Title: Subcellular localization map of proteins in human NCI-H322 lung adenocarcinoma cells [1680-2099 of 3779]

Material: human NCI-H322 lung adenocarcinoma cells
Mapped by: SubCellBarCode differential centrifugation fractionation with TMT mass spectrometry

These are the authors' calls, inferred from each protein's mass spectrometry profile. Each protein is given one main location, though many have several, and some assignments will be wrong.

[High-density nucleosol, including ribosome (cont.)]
gene name,description,note
NOP16,Nucleolar protein 16,
NOP9,Nucleolar protein 9,
NPM1,Nucleophosmin,
NPM3,Nucleoplasmin-3,
NSUN2,RNA cytosine C(5)-methyltransferase NSUN2,
NSUN5,28S rRNA (cytosine-C(5))-methyltransferase,
NUFIP1,FMR1-interacting protein NUFIP1,
NUSAP1,Nucleolar and spindle-associated protein 1,
PABPC1,Polyadenylate-binding protein 1,
PABPC4,Polyadenylate-binding protein 4,
PARP2,Poly [ADP-ribose] polymerase 2,
PATZ1,"POZ-, AT hook-, and zinc finger-containing protein 1",
PCGF2,Polycomb group RING finger protein 2,
PHC1,Polyhomeotic-like protein 1,
PHC2,Polyhomeotic-like protein 2,
PHF10,PHD finger protein 10,
PHF6,PHD finger protein 6,
PHF8,Histone lysine demethylase PHF8,
PLRG1,Pleiotropic regulator 1,
POLR1E,DNA-directed RNA polymerase I subunit RPA49,
POLR3A,DNA-directed RNA polymerase III subunit RPC1,
POLR3B,DNA-directed RNA polymerase III subunit RPC2,
POLR3D,DNA-directed RNA polymerase III subunit RPC4,
POLR3F,DNA-directed RNA polymerase III subunit RPC6,
POLR3H,DNA-directed RNA polymerase III subunit RPC8,
POP1,Ribonucleases P/MRP protein subunit POP1,
POP4,Ribonuclease P protein subunit p29,
POP7,Ribonuclease P protein subunit p20,
PRDM15,PR domain zinc finger protein 15,
PRKRA,Interferon-inducible double-stranded RNA-dependent protein kinase activator A,
PRPF19,Pre-mRNA-processing factor 19,
PRPF3,U4/U6 small nuclear ribonucleoprotein Prp3,
PRPF31,U4/U6 small nuclear ribonucleoprotein Prp31,
PRPF4,U4/U6 small nuclear ribonucleoprotein Prp4,
PRR3,Proline-rich protein 3,
PRRC2A,Protein PRRC2A,
PRRC2B,Protein PRRC2B,
PRRC2C,Protein PRRC2C,
PTBP1,Polypyrimidine tract-binding protein 1,
PUM1,Pumilio homolog 1,
PUM2,Pumilio homolog 2,
PURA,Transcriptional activator protein Pur-alpha,
PURB,Transcriptional regulator protein Pur-beta,
RBAK,RB-associated KRAB zinc finger protein,
RBM3,RNA-binding protein 3,
RBM41,RNA-binding protein 41,
RBM42,RNA-binding protein 42,
RBM47,RNA-binding protein 47,
RBM4B,RNA-binding protein 4B,
RBM6,RNA-binding protein 6,
RBMS1,"RNA-binding motif, single-stranded-interacting protein 1",
RBMS2,"RNA-binding motif, single-stranded-interacting protein 2",
RBMX2,"RNA-binding motif protein, X-linked 2",
RC3H1,Roquin-1,
RC3H2,Roquin-2,
RECQL4,ATP-dependent DNA helicase Q4,
RECQL5,ATP-dependent DNA helicase Q5,
REST,RE1-silencing transcription factor,
RFC1,Replication factor C subunit 1,
RFC2,Replication factor C subunit 2,
RFC3,Replication factor C subunit 3,
RNF10,E3 ubiquitin-protein ligase RNF10,
RNF2,E3 ubiquitin-protein ligase RING2,
RPL10,Large ribosomal subunit protein uL16,
RPL10A,Large ribosomal subunit protein uL1,
RPL11,Large ribosomal subunit protein uL5,
RPL12,Large ribosomal subunit protein uL11,
RPL13,Large ribosomal subunit protein eL13,
RPL13A,Large ribosomal subunit protein uL13,
RPL14,Large ribosomal subunit protein eL14,
RPL15,Large ribosomal subunit protein eL15,
RPL18,Large ribosomal subunit protein eL18,
RPL18A,Large ribosomal subunit protein eL20,
RPL19,Large ribosomal subunit protein eL19,
RPL21,Large ribosomal subunit protein eL21,
RPL22,Large ribosomal subunit protein eL22,
RPL22L1,Ribosomal protein eL22-like,
RPL23A,Large ribosomal subunit protein uL23,
RPL24,Large ribosomal subunit protein eL24,
RPL26,Large ribosomal subunit protein uL24,
RPL27,Large ribosomal subunit protein eL27,
RPL27A,Large ribosomal subunit protein uL15,
RPL28,Large ribosomal subunit protein eL28,
RPL29,Large ribosomal subunit protein eL29,
RPL3,Large ribosomal subunit protein uL3,
RPL30,Large ribosomal subunit protein eL30,
RPL31,Large ribosomal subunit protein eL31,
RPL32,Large ribosomal subunit protein eL32,
RPL34,Large ribosomal subunit protein eL34,
RPL35,Large ribosomal subunit protein uL29,
RPL35A,Large ribosomal subunit protein eL33,
RPL36,Large ribosomal subunit protein eL36,
RPL36AL,Ribosomal protein eL42-like,
RPL37,Large ribosomal subunit protein eL37,
RPL37A,Large ribosomal subunit protein eL43,
RPL3L,Ribosomal protein uL3-like,
RPL4,Large ribosomal subunit protein uL4,
RPL5,Large ribosomal subunit protein uL18,
RPL6,Large ribosomal subunit protein eL6,
RPL7,Large ribosomal subunit protein uL30,
RPL7A,Large ribosomal subunit protein eL8,
RPL8,Large ribosomal subunit protein uL2,
RPLP0,Large ribosomal subunit protein uL10,
RPLP1,Large ribosomal subunit protein P1,
RPLP2,Large ribosomal subunit protein P2,
RPP14,Ribonuclease P protein subunit p14,
RPP25,Ribonuclease P protein subunit p25,
RPP25L,Ribonuclease P protein subunit p25-like protein,
RPP30,Ribonuclease P protein subunit p30,
RPP40,Ribonuclease P protein subunit p40,
RPS10,Small ribosomal subunit protein eS10,
RPS11,Small ribosomal subunit protein uS17,
RPS12,Small ribosomal subunit protein eS12,
RPS13,Small ribosomal subunit protein uS15,
RPS14,Small ribosomal subunit protein uS11,
RPS15,Small ribosomal subunit protein uS19,
RPS15A,Small ribosomal subunit protein uS8,
RPS16,Small ribosomal subunit protein uS9,
RPS18,Small ribosomal subunit protein uS13,
RPS19,Small ribosomal subunit protein eS19,
RPS2,Small ribosomal subunit protein uS5,
RPS20,Small ribosomal subunit protein uS10,
RPS23,Small ribosomal subunit protein uS12,
RPS24,Small ribosomal subunit protein eS24,
RPS25,Small ribosomal subunit protein eS25,
RPS26,Small ribosomal subunit protein eS26,
RPS27A,Ubiquitin-ribosomal protein eS31 fusion protein,
RPS28,Small ribosomal subunit protein eS28,
RPS29,Small ribosomal subunit protein uS14,
RPS3,Small ribosomal subunit protein uS3,
RPS3A,Small ribosomal subunit protein eS1,
RPS4X,"Small ribosomal subunit protein eS4, X isoform",
RPS5,Small ribosomal subunit protein uS7,
RPS6,Small ribosomal subunit protein eS6,
RPS7,Small ribosomal subunit protein eS7,
RPS8,Small ribosomal subunit protein eS8,
RPSA,Small ribosomal subunit protein uS2,
RSBN1,Lysine-specific demethylase 9,
RSBN1L,Lysine-specific demethylase RSBN1L,
SAMD4B,Protein Smaug homolog 2,
SART1,U4/U6.U5 tri-snRNP-associated protein 1,
SCAPER,S phase cyclin A-associated protein in the endoplasmic reticulum,
SECISBP2,Selenocysteine insertion sequence-binding protein 2,
SECISBP2L,Selenocysteine insertion sequence-binding protein 2-like,
SETX,Probable helicase senataxin,
SHPRH,E3 ubiquitin-protein ligase SHPRH,
SIN3A,Paired amphipathic helix protein Sin3a,
SLX4,Structure-specific endonuclease subunit SLX4,
SNRNP35,U11/U12 small nuclear ribonucleoprotein 35 kDa protein,
SNRNP70,U1 small nuclear ribonucleoprotein 70 kDa,
SNRPA1,U2 small nuclear ribonucleoprotein A',
SNRPF,Small nuclear ribonucleoprotein F,
SP110,Sp110 nuclear body protein,
SPATS2,Spermatogenesis-associated serine-rich protein 2,
SPATS2L,SPATS2-like protein,
SPTY2D1,Protein SPT2 homolog,
SRBD1,S1 RNA-binding domain-containing protein 1,
SRPK1,SRSF protein kinase 1,
SRPK2,SRSF protein kinase 2,
SRSF1,Serine/arginine-rich splicing factor 1,
SRSF3,Serine/arginine-rich splicing factor 3,
SRSF4,Serine/arginine-rich splicing factor 4,
SRSF5,Serine/arginine-rich splicing factor 5,
SRSF6,Serine/arginine-rich splicing factor 6,
SS18L2,SS18-like protein 2,
SSX2IP,Afadin- and alpha-actinin-binding protein,
STAU1,Double-stranded RNA-binding protein Staufen homolog 1,
STAU2,Double-stranded RNA-binding protein Staufen homolog 2,
SUPT20H,Transcription factor SPT20 homolog,
SYNCRIP,Heterogeneous nuclear ribonucleoprotein Q,
TADA1,Transcriptional adapter 1,
TADA2B,Transcriptional adapter 2-beta,
TAF1A,TATA box-binding protein-associated factor RNA polymerase I subunit A,
TAF1B,TATA box-binding protein-associated factor RNA polymerase I subunit B,
TAF1C,TATA box-binding protein-associated factor RNA polymerase I subunit C,
TAF1D,TATA box-binding protein-associated factor RNA polymerase I subunit D,
TAF5L,TAF5-like RNA polymerase II p300/CBP-associated factor-associated factor 65 kDa subunit 5L,
TARBP2,RISC-loading complex subunit TARBP2,
TASP1,Threonine aspartase 1,
TBX2,T-box transcription factor TBX2,
TCEANC2,Transcription elongation factor A N-terminal and central domain-containing protein 2,
TDRD3,Tudor domain-containing protein 3,
TERF1,Telomeric repeat-binding factor 1,
TERF2,Telomeric repeat-binding factor 2,
THAP11,THAP domain-containing protein 11,
TICRR,Treslin,
TNRC6A,Trinucleotide repeat-containing gene 6A protein,
TNRC6B,Trinucleotide repeat-containing gene 6B protein,
TNRC6C,Trinucleotide repeat-containing gene 6C protein,
TOE1,Target of EGR1 protein 1,
TOP1,DNA topoisomerase 1,
TOP3B,DNA topoisomerase 3-beta-1,
TPP2,Tripeptidyl-peptidase 2,
TRIM56,E3 ubiquitin-protein ligase TRIM56,
TRIP12,E3 ubiquitin-protein ligase TRIP12,
TRMT1L,tRNA (guanine(27)-N(2))-dimethyltransferase,
TRMT2A,tRNA (uracil-5-)-methyltransferase homolog A,
TRMT6,tRNA (adenine(58)-N(1))-methyltransferase non-catalytic subunit TRM6,
TRMT61A,tRNA (adenine(58)-N(1))-methyltransferase catalytic subunit TRMT61A,
TSPYL1,Testis-specific Y-encoded-like protein 1,
TSR1,Pre-rRNA-processing protein TSR1 homolog,
UBA52,Ubiquitin-ribosomal protein eL40 fusion protein,
UPF1,Regulator of nonsense transcripts 1,
UPF3B,Regulator of nonsense transcripts 3B,
WDR24,GATOR2 complex protein WDR24,annotated in UniProt as lysosome
WDR25,WD repeat-containing protein 25,
WDR59,GATOR2 complex protein WDR59,annotated in UniProt as lysosome
WDR74,WD repeat-containing protein 74,
WDR76,WD repeat-containing protein 76,
WDR82,WD repeat-containing protein 82,
WRN,Bifunctional 3'-5' exonuclease/ATP-dependent helicase WRN,
XRCC6,X-ray repair cross-complementing protein 6,
YBX1,Y-box-binding protein 1,
YBX3,Y-box-binding protein 3,
YTHDC2,3'-5' RNA helicase YTHDC2,
YTHDF1,YTH domain-containing family protein 1,
YY1AP1,YY1-associated protein 1,
ZBTB21,Zinc finger and BTB domain-containing protein 21,
ZBTB24,Zinc finger and BTB domain-containing protein 24,
ZBTB48,Zinc finger and BTB domain-containing protein 48,
ZBTB7A,Zinc finger and BTB domain-containing protein 7A,
ZBTB7B,Zinc finger and BTB domain-containing protein 7B,
ZC3H4,Zinc finger CCCH domain-containing protein 4,
ZC3H7B,Zinc finger CCCH domain-containing protein 7B,
ZC3H8,Zinc finger CCCH domain-containing protein 8,
ZCCHC17,Zinc finger CCHC domain-containing protein 17,
ZCCHC3,Zinc finger CCHC domain-containing protein 3,
ZCCHC4,rRNA N(6)-adenosine-methyltransferase ZCCHC4,
ZCRB1,Zinc finger CCHC-type and RNA-binding motif-containing protein 1,
ZFAT,Zinc finger protein ZFAT,
ZFC3H1,Zinc finger C3H1 domain-containing protein,
ZFP64,Zinc finger protein 64,
ZFP91,E3 ubiquitin-protein ligase ZFP91,
ZKSCAN4,Zinc finger protein with KRAB and SCAN domains 4,
ZKSCAN8,Zinc finger protein with KRAB and SCAN domains 8,
ZNF101,Zinc finger protein 101,
ZNF121,Zinc finger protein 121,
ZNF142,Zinc finger protein 142,
ZNF146,Zinc finger protein OZF,
ZNF184,Zinc finger protein 184,
ZNF189,Zinc finger protein 189,
ZNF24,Zinc finger protein 24,
ZNF274,Neurotrophin receptor-interacting factor homolog,
ZNF276,Zinc finger protein 276,
ZNF28,Zinc finger protein 28,
ZNF304,Zinc finger protein 304,
ZNF319,Zinc finger protein 319,
ZNF335,Zinc finger protein 335,
ZNF33A,Zinc finger protein 33A,
ZNF346,Zinc finger protein 346,
ZNF358,Zinc finger protein 358,
ZNF385A,Zinc finger protein 385A,
ZNF407,Zinc finger protein 407,
ZNF449,Zinc finger protein 449,
ZNF48,Zinc finger protein 48,
ZNF512B,Zinc finger protein 512B,
ZNF574,Zinc finger protein 574,
ZNF593,Zinc finger protein 593,
ZNF629,Zinc finger protein 629,
ZNF652,Zinc finger protein 652,
ZNF668,Zinc finger protein 668,
ZNF672,Zinc finger protein 672,
ZNF689,Zinc finger protein 689,
ZNF691,Zinc finger protein 691,
ZNF692,Zinc finger protein 692,
ZNF7,Zinc finger protein 7,
ZNF707,Zinc finger protein 707,
ZNF768,Zinc finger protein 768,
ZNF770,Zinc finger protein 770,
ZNF771,Zinc finger protein 771,
ZNF787,Zinc finger protein 787,
ZNHIT3,Zinc finger HIT domain-containing protein 3,
ZNHIT6,Box C/D snoRNA protein 1,
ZSCAN21,Zinc finger and SCAN domain-containing protein 21,
ZSCAN29,Zinc finger and SCAN domain-containing protein 29,
ZXDC,Zinc finger protein ZXDC,

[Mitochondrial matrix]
gene,protein,note
AARS2,"Alanine--tRNA ligase, mitochondrial",
ABHD10,"Palmitoyl-protein thioesterase ABHD10, mitochondrial",
ACAA2,"3-ketoacyl-CoA thiolase, mitochondrial",
ACAD10,Acyl-CoA dehydrogenase family member 10,
ACAD8,"Isobutyryl-CoA dehydrogenase, mitochondrial",
ACADM,"Medium-chain specific acyl-CoA dehydrogenase, mitochondrial",
ACADSB,"Short/branched chain specific acyl-CoA dehydrogenase, mitochondrial",
ACADVL,"Very long-chain specific acyl-CoA dehydrogenase, mitochondrial",
ACAT1,"Acetyl-CoA acetyltransferase, mitochondrial",
ACO2,"Aconitate hydratase, mitochondrial",
ACOT13,Acyl-coenzyme A thioesterase 13,
ACOT2,"Acyl-coenzyme A thioesterase 2, mitochondrial",
ACOT9,"Acyl-coenzyme A thioesterase 9, mitochondrial",
ACSF2,"Medium-chain acyl-CoA ligase ACSF2, mitochondrial",
ACSF3,"Malonate--CoA ligase ACSF3, mitochondrial",
ADHFE1,"Hydroxyacid-oxoacid transhydrogenase, mitochondrial",
AK3,"GTP:AMP phosphotransferase AK3, mitochondrial",
AK4,"Adenylate kinase 4, mitochondrial",
ALAS1,"5-aminolevulinate synthase, non-specific, mitochondrial",
ALDH18A1,Delta-1-pyrroline-5-carboxylate synthase,
ALDH1B1,"Aldehyde dehydrogenase X, mitochondrial",
ALDH4A1,"Delta-1-pyrroline-5-carboxylate dehydrogenase, mitochondrial",
ALDH5A1,"Succinate-semialdehyde dehydrogenase, mitochondrial",
ALDH6A1,"Methylmalonate-semialdehyde/malonate-semialdehyde dehydrogenase [acylating], mitochondrial",
ARG2,"Arginase-2, mitochondrial",
ATP1A3,Sodium/potassium-transporting ATPase subunit alpha-3,annotated in UniProt as cell membrane
ATPAF1,ATP synthase mitochondrial F1 complex assembly factor 1,
ATPAF2,ATP synthase mitochondrial F1 complex assembly factor 2,
BCKDHB,"2-oxoisovalerate dehydrogenase subunit beta, mitochondrial",
BCKDK,Branched-chain alpha-ketoacid dehydrogenase kinase,
BOLA3,BolA-like protein 3,
BPHL,Serine hydrolase BPHL,
C1QBP,"Complement component 1 Q subcomponent-binding protein, mitochondrial",
C1orf226,Uncharacterized protein C1orf226,
C8orf82,UPF0598 protein C8orf82,
CARS2,"Probable cysteine--tRNA ligase, mitochondrial",
CDK5RAP1,Mitochondrial tRNA methylthiotransferase CDK5RAP1,
CHCHD4,Mitochondrial intermembrane space import and assembly protein 40,
CLPX,"ATP-dependent clpX-like chaperone, mitochondrial",
CLYBL,"Citramalyl-CoA lyase, mitochondrial",
CMC1,COX assembly mitochondrial protein homolog,
CMC4,Cx9C motif-containing protein 4,
COQ9,"Ubiquinone biosynthesis protein COQ9, mitochondrial",
CPS1,"Carbamoyl-phosphate synthase [ammonia], mitochondrial",
CPT2,"Carnitine O-palmitoyltransferase 2, mitochondrial",
CRAT,Carnitine O-acetyltransferase,
CS,"Citrate synthase, mitochondrial",
CTNNAL1,Alpha-catulin,annotated in UniProt as cytoplasm and cytoskeleton
D2HGDH,"D-2-hydroxyglutarate dehydrogenase, mitochondrial",
DARS2,"Aspartate--tRNA ligase, mitochondrial",
DECR1,"2,4-dienoyl-CoA reductase [(3E)-enoyl-CoA-producing], mitochondrial",
DHTKD1,2-oxoadipate dehydrogenase complex component E1,
EARS2,"Nondiscriminating glutamyl-tRNA synthetase EARS2, mitochondrial",
ECH1,"Delta(3,5)-Delta(2,4)-dienoyl-CoA isomerase, mitochondrial",
ECHDC2,"Enoyl-CoA hydratase domain-containing protein 2, mitochondrial",
ECHS1,"Enoyl-CoA hydratase, mitochondrial",
ECI1,"Enoyl-CoA delta isomerase 1, mitochondrial",
EPB41,Protein 4.1,annotated in UniProt as cytoplasm and cytoskeleton
EPB41L1,Band 4.1-like protein 1,annotated in UniProt as cytoplasm and cytoskeleton
EPB41L2,Band 4.1-like protein 2,annotated in UniProt as cytoplasm and cytoskeleton
ETFA,"Electron transfer flavoprotein subunit alpha, mitochondrial",
ETFB,Electron transfer flavoprotein subunit beta,
ETHE1,"Persulfide dioxygenase ETHE1, mitochondrial",
FAHD1,"Oxaloacetate tautomerase FAHD1, mitochondrial",
FAHD2B,"Oxaloacetate tautomerase FAHD2B, mitochondrial",
FASTKD5,"FAST kinase domain-containing protein 5, mitochondrial",
FDXR,"NADPH:adrenodoxin oxidoreductase, mitochondrial",
FECH,"Ferrochelatase, mitochondrial",
FH,"Fumarate hydratase, mitochondrial",
GCAT,"2-amino-3-ketobutyrate coenzyme A ligase, mitochondrial",
GCSH,"Glycine cleavage system H protein, mitochondrial",
GFM1,"Elongation factor G, mitochondrial",
GFM2,"Ribosome-releasing factor 2, mitochondrial",
GLRX5,"Glutaredoxin-related protein 5, mitochondrial",
GLS,"Glutaminase kidney isoform, mitochondrial",
GLUD1,"Glutamate dehydrogenase 1, mitochondrial",
GOT2,"Aspartate aminotransferase, mitochondrial",
GRPEL1,"GrpE protein homolog 1, mitochondrial",
GRPEL2,"GrpE protein homolog 2, mitochondrial",
GSTK1,Glutathione S-transferase kappa 1,annotated in UniProt as peroxisome
GTF2IRD1,General transcription factor II-I repeat domain-containing protein 1,annotated in UniProt as nucleus
GTPBP3,"5-taurinomethyluridine-[tRNA] synthase subunit GTPB3, mitochondrial",
HADH,"Hydroxyacyl-coenzyme A dehydrogenase, mitochondrial",
HIBADH,"3-hydroxyisobutyrate dehydrogenase, mitochondrial",
HIBCH,"3-hydroxyisobutyryl-CoA hydrolase, mitochondrial",
HINT2,Adenosine 5'-monophosphoramidase HINT2,
HK1,Hexokinase-1,
HMGCL,"Hydroxymethylglutaryl-CoA lyase, mitochondrial",
HSCB,Iron-sulfur cluster co-chaperone protein HscB,
HSD17B10,3-hydroxyacyl-CoA dehydrogenase type-2,
HSDL2,Hydroxysteroid dehydrogenase-like protein 2,
HSPA9,"Stress-70 protein, mitochondrial",
HSPD1,"60 kDa heat shock protein, mitochondrial",
HSPE1,"10 kDa heat shock protein, mitochondrial",
IARS2,"Isoleucine--tRNA ligase, mitochondrial",
IDH2,"Isocitrate dehydrogenase [NADP], mitochondrial",
IDH3A,"Isocitrate dehydrogenase [NAD] subunit alpha, mitochondrial",
IDH3B,"Isocitrate dehydrogenase [NAD] subunit beta, mitochondrial",
IDH3G,"Isocitrate dehydrogenase [NAD] subunit gamma, mitochondrial",
ISCU,Iron-sulfur cluster assembly enzyme ISCU,
ISOC2,Isochorismatase domain-containing protein 2,annotated in UniProt as cytoplasm and nucleus
L2HGDH,"L-2-hydroxyglutarate dehydrogenase, mitochondrial",
LARS2,"Leucine--tRNA ligase, mitochondrial",
LIAS,"Lipoyl synthase, mitochondrial",
LIPT1,"Lipoyl amidotransferase LIPT1, mitochondrial",
LONP1,"Lon protease homolog, mitochondrial",
LRPPRC,"Leucine-rich PPR motif-containing protein, mitochondrial",
LRRC1,Leucine-rich repeat-containing protein 1,annotated in UniProt as cytoplasm and membrane
LYRM2,LYR motif-containing protein 2,
LYRM4,LYR motif-containing protein 4,
LYRM7,Complex III assembly factor LYRM7,
MACROD1,ADP-ribose glycohydrolase MACROD1,annotated in UniProt as nucleus
MALSU1,Mitochondrial assembly of ribosomal large subunit protein 1,
MARS2,"Methionine--tRNA ligase, mitochondrial",
MCCC2,"Methylcrotonoyl-CoA carboxylase beta chain, mitochondrial",
MCEE,"Methylmalonyl-CoA epimerase, mitochondrial",
MDH2,"Malate dehydrogenase, mitochondrial",
ME2,"NAD-dependent malic enzyme, mitochondrial",
MECR,"Enoyl-[acyl-carrier-protein] reductase, mitochondrial",
METAP1D,"Methionine aminopeptidase 1D, mitochondrial",
METTL15,12S rRNA N(4)-cytidine methyltransferase METTL15,
MGME1,Mitochondrial genome maintenance exonuclease 1,
MIPEP,Mitochondrial intermediate peptidase,
MLYCD,"Malonyl-CoA decarboxylase, mitochondrial",
MMAA,"Methylmalonic aciduria type A protein, mitochondrial",
MMAB,Corrinoid adenosyltransferase MMAB,
MPP7,MAGUK p55 subfamily member 7,annotated in UniProt as membrane and lateral cell membrane
MRRF,"Ribosome-recycling factor, mitochondrial",
MSRB2,"Methionine-R-sulfoxide reductase B2, mitochondrial",
MTG2,Mitochondrial ribosome-associated GTPase 2,
MTHFD1L,"Monofunctional C1-tetrahydrofolate synthase, mitochondrial",
MTHFD2,"Bifunctional methylenetetrahydrofolate dehydrogenase/cyclohydrolase, mitochondrial",
MTIF2,"Translation initiation factor IF-2, mitochondrial",
MTRF1,"Peptide chain release factor 1, mitochondrial",
MTRF1L,"Peptide chain release factor 1-like, mitochondrial",
NADK2,"NAD kinase 2, mitochondrial",
NARS2,Asparaginyl-tRNA synthetase,
NDUFAB1,"Acyl carrier protein, mitochondrial",
NDUFAF7,"Protein arginine methyltransferase NDUFAF7, mitochondrial",
NFS1,Cysteine desulfurase,
NFU1,"NFU1 iron-sulfur cluster scaffold homolog, mitochondrial",
NIPSNAP1,Protein NipSnap homolog 1,
NIPSNAP3A,Protein NipSnap homolog 3A,annotated in UniProt as cytoplasm and cytosol
NSUN3,"tRNA (cytosine(34)-C(5))-methyltransferase, mitochondrial",